**Polar metabolites detected in sham-operated, vehicle-treated mouse heart (positive-mode LC-MS)**

Whole hearts were taken from mice six weeks after a sham operation and flash-frozen. The mice had received only the drug vehicle, a Cremophor–DMSO–saline mix, twice daily. Metabolites were extracted with methanol and measured by reversed-phase liquid chromatography–mass spectrometry in positive ion mode, which suits small polar and basic compounds such as amino acids, nucleosides and short-chain acylcarnitines.

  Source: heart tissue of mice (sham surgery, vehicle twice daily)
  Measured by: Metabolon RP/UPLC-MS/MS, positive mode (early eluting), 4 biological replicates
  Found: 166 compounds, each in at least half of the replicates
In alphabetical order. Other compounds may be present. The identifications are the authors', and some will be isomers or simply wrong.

  1-Methyl-4-imidazoleacetic acid
  1-Methyl-5-imidazoleacetic acid
  1-Methyladenosine
  1-Methylhistamine
  1-Methylnicotinamide
  2-Aminoheptanoic acid
  2-Oxoarginine (tentative)
  3-Amino-2-piperidone
  3-Aminoisobutyric acid
  3-Hydroxyhexanoylcarnitine
  3-Hydroxyisovalerylcarnitine
  3-Ureidopropionic acid
  4-Guanidinobutanoic acid
  4-Hydroxyglutamic acid
  5'-Methylthioadenosine
  5-Aminovaleric acid
  5-Aminovaleric acid betaine
  Acetylcholine
  Adenine
  Adenosine
  ADMA or SDMA
  AICAR
  Alanine
  Alanylleucine
  AMP
  Anserine
  Arginine
  Ascorbic acid
  Asparagine
  Aspartic acid
  Benzoylcarnitine (tentative)
  beta-Alanine
  Betaine
  C-Glycosyltryptophan
  CAR 2:0
  CAR 3:0
  CAR 3:0;DC
  CAR 4:0
  CAR 4:0;DC
  CAR 4:0;OH
  CAR 4:1
  CAR 5:0
  CAR 6:0;OH
  CAR 8:0;OH
  Carnitine
  Carnosine
  Choline
  Citrulline
  CMP
  Creatine
  Creatinine
  Cystathionine
  Cysteine
  Cysteine-glutathione disulfide
  Cysteinylglycine
  Cytidine
  Cytosine
  Deoxyadenosine
  Deoxycarnitine
  Deoxycytidine
  Dihydroxyacetone phosphate
  Dimethyl sulfone
  Dimethylglycine
  Ergothioneine
  Fructosyllysine
  gamma-Glutamyl-epsilon-lysine
  gamma-Glutamylglutamic acid
  gamma-Glutamylglutamine
  gamma-Glutamylleucine
  gamma-Glutamyllysine
  gamma-Glutamylthreonine
  Glutamic acid
  Glutamic acid 5-methyl ester
  Glutamine
  Glutathione
  Glutathione disulfide
  Glycerophosphocholine
  Glycerophosphoserine (tentative)
  Glycine
  Glycylleucine
  Glycylvaline
  Guanidoacetic acid
  Guanine
  Guanosine
  Hercynine (tentative)
  Histamine
  Histidine methyl ester
  Homostachydrine (tentative)
  Hydroxytrimethyllysine (tentative)
  Imidazoleacetic acid
  Imidazolelactic acid
  Imidazolepropionic acid
  IMP
  Indole-3-carboxaldehyde
  Isoleucine
  Kynurenine
  Leucine
  Leucylalanine
  Leucylglutamine (tentative)
  Leucylglycine
  Lysine
  Methionine
  Methionine sulfoxide
  Methylguanidine
  N,N,N-Trimethyl-alanylproline betaine
  N,N-Dimethyl-Pro-Pro
  N,N-Dimethylalanine
  N-Acetylarginine
  N-Acetylasparagine
  N-Acetylaspartylglutamic acid
  N-Acetylglucosaminylasparagine
  N-Acetylglutamine
  N-Acetylhistidine
  N-Acetylmethionine sulfoxide
  N-Acetylneuraminic acid
  N-Acetylputrescine
  N-Acetylserine
  N-Methylproline
  N-Monomethylarginine
  N1-Acetylspermidine or N8-Acetylspermidine
  N6,N6,N6-Trimethyllysine
  N6,N6-Dimethyllysine
  N6-Carboxymethyllysine
  N6-Methyllysine
  Nicotinamide
  Nicotinamide N-oxide
  Nicotinamide riboside
  NMN
  O-Methyltyrosine
  Ophthalmic acid
  Ornithine
  Oxindolylalanine
  Pantetheine
  Phe-Ala
  Phe-Gly
  Phenylacetylglycine
  Phenylalanine
  Phosphocholine
  Pipecolic acid
  Pro-Hyp-Pro
  Proline
  Prolylglycine
  Putrescine
  Pyridoxamine
  Pyridoxamine 5'-phosphate
  S-Adenosylmethionine
  Serine
  Serotonin
  Spermidine
  Spermine
  Stachydrine
  Succinylcarnitine
  Taurine
  Taurocyamine
  Thiamine
  Thioproline
  Threonine
  Tiglylcarnitine
  trans-4-Hydroxyproline
  Trigonelline
  Trimethylamine N-oxide
  Tryptophan
  Tyrosine
  Urea
  Valine
  Xanthine

The list has what you would expect of cardiac muscle: free carnitine with a series of short-chain acylcarnitines, creatine and creatinine, taurine, and the histidine dipeptides anserine and carnosine, which are abundant in striated muscle. It also includes glutathione in both reduced and oxidized forms, and the polyamines putrescine, spermidine and spermine.